# Mus musculus Arylsulfatase G (Arsg) [Q3TYD4]

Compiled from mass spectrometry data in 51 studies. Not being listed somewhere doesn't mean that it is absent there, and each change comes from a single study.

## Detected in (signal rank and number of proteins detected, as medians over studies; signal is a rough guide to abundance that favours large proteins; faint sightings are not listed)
- urine — no. 690 of 2000 (1 study)
- cerebrospinal fluid — no. 770 of 1900 (3 studies, 610 to 1100)
- blood plasma — no. 730 of 1200 (2 studies)
- reprogrammed hepatocytes — no. 1700 of 3800 (1 study)
- Hoxb8-derived macrophages — no. 1800 of 4300 (1 study)
- peritoneal macrophages — no. 2400 of 6800 (1 study)
- microglia — no. 2300 of 6100 (8 studies, middle half 1900 to 2800)
- liver-recruited macrophages — no. 2100 of 4600 (1 study)
- cancer-associated fibroblasts — no. 2400 of 5500 (1 study)
- splenic red pulp macrophages — no. 2600 of 6400 (1 study)
- cultured microglia — no. 3100 of 7000 (1 study)
- forebrain — no. 3300 of 7600 (1 study)
- BV-2 cells — no. 3800 of 7100 (2 studies, 3300 to 4200)
- liver sinusoidal endothelial cells — no. 3700 of 6500 (1 study)
- cortex — no. 3800 of 6700 (1 study)
- immortalized macrophages — no. 3300 of 4900 (1 study)
- brain endothelial cells — no. 3800 of 6400 (2 studies, 3500 to 4100)
- immortalized bone marrow-derived macrophages — no. 3800 of 6300 (1 study)
- liver — no. 4000 of 7000 (7 studies, 3300 to 6000)
- astrocytes — no. 4100 of 6200 (1 study)
- embryonic fibroblasts — no. 5000 of 9000 (1 study)
- IMG microglial cells — no. 5100 of 8100 (1 study)
- thalamus — no. 5300 of 8800 (1 study)
- brain — no. 5100 of 7900 (4 studies, 2400 to 5800)
- striatum — no. 5800 of 8800 (1 study)

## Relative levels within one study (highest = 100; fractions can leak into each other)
- microglia 100, cultured microglia 85, BV-2 cells 36
- dorsal spinal cord 100, dorsal root ganglion 13

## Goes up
- 4 weeks vs 1 week of age, in brain of C57BL/6J mice: quantified only in 4 weeks (n=9)
- pexidartinib (PLX3397) microglia depletion vs untreated control, in cerebrospinal fluid of 3-month-old C57BL/6J mice: 3.9-fold (n=9)
- Kdm5b knockout pool vs wild type, in immortalized adult-derived mouse microglial (IMG) cells: 2.1-fold (n=3)
- Kdm5b knockout pool vs wild type, both with LPS for 24 h, in immortalized adult-derived mouse microglial (IMG) cells: 1.8-fold (n=3)
- DEN-induced tumor vs saline-treated liver, in mitochondria isolated from liver of adult C3H/HeJ mice: 1.9-fold (n=8)
- DEN-induced tumor vs nontumor tissue of DEN-treated mice, in mitochondria isolated from liver of adult C3H/HeJ mice: 2.4-fold (n=9)
- liver-specific Lonp1 knockout vs wild type, in liver of mice: 2.9-fold (n=3)

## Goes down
- adenine-induced chronic kidney disease vs control diet, both vehicle-treated, in blood serum of adult male C57BL/6JCrl mice: 1.5-fold (n=5)
- LPS (24 h) vs untreated, in wild type cells, in immortalized adult-derived mouse microglial (IMG) cells: 1.6-fold (n=3)
- LPS (24 h) vs untreated, in MARCKS knockout cells, in immortalized mouse macrophages with CRISPR MARCKS knockout: 8-fold (n=3)
- 4 weeks vs 1 week of age, in kidney of C57BL/6J mice: 2-fold (n=10)
- Coasy ASO vs control ASO, both on CDAHFD, in liver of mice: 1.8-fold (n=6)
- 4 weeks vs 1 week of age, in liver of C57BL/6J mice: quantified only in 1 week (n=10)
- hepatocyte Tsc1 knockout with RagA GTP vs wild type, in livers of adult female mice after 24 h fasting: 1.6-fold (n=4)
- Ndufs4 knockout vs non-targeting control, in allograft tumors of mouse melanoma cells grown in C57BL/6 mice: 2.2-fold (n=4)
- APP NL-G-F knock-in vs wild type, 12 months old, in CD11b-positive microglia isolated from cerebrum of mice: 1.7-fold (n=3)
- 24 h 2D culture of primary hepatocytes vs whole liver, in primary hepatocytes isolated from liver of adult male C57BL/6NTac mice and 2D-cultured vs liver of adult male C57BL/6NTac mice: 2.1-fold (n=8)

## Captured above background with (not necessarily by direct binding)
- LysoTag lysosome IP vs mock IP, wild-type VPS35, in anti-HA pull-downs from immortalized mouse embryonic fibroblasts: quantified only in WT lysosome IP (n=6)
- LysoTag lysosome IP vs mock IP, VPS35 D620N, in anti-HA pull-downs from immortalized mouse embryonic fibroblasts: quantified only in D620N lysosome IP (n=6)
- LysoTag lysosome IP vs mock IP, in anti-HA pull-downs from homozygous VPS35 D620N knock-in mouse embryonic fibroblasts: quantified only in DMSO lysosome IP (n=6)
- LysoTag (L+) lysosome IP vs control (L-) IP, in lysosome immunoprecipitates from liver of adult mice: 38-fold (n=3)

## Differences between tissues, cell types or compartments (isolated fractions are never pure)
- dorsal spinal cord vs dorsal root ganglia, in Mus musculus: 7.6-fold higher (n=6)